Title: LPCAT1 Uncharacterized protein in Gallus gallus [F1NME3]

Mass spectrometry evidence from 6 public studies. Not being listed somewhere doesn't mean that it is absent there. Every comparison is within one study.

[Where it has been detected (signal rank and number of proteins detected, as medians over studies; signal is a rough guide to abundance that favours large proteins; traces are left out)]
- chondrogenic micromass culture [#2400 of 5900 (1 study)]
- midbrain [#2600 of 5800 (1 study)]
- brain [#2900 of 6300 (1 study)]
- bursa of Fabricius (Gallus gallus with Reticuloendotheliosis virus) [#2800 of 5600 (1 study)]
- DT40 cells [#4200 of 6100 (1 study)]

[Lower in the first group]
- day 15 vs day 1 of chondrogenic culture [chondrogenic micromass cultures from chicken embryonic limb bud chondroprogenitor cells]: 1.6-fold (n=3)
- day 6 vs day 1 of chondrogenic culture [chondrogenic micromass cultures from chicken embryonic limb bud chondroprogenitor cells]: 1.5-fold (n=3)

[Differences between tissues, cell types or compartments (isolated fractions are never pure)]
- migrasomes (collagen) vs cell body [Gallus gallus embryo cells]: 2.2-fold higher (n=3)